Mycobacterium tuberculosis pfkB ATP-dependent 6-phosphofructokinase isozyme 2

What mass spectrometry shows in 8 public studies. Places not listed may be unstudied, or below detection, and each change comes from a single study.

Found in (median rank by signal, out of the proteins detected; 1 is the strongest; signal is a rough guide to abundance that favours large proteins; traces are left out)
• cultured cells	rank 790 of 2100 (8 studies, middle half 690 to 930)

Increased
• Mycobacterium tuberculosis H37Rv cultured in Middlebrook 7H9 broth | DETA/NO (20 h) vs untreated | 2× (n=3)

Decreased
• cell lysate of Mycobacterium tuberculosis clinical isolate S169 cultures | acid stress pH 4.5 vs pH 6.5 | 90× (n=3)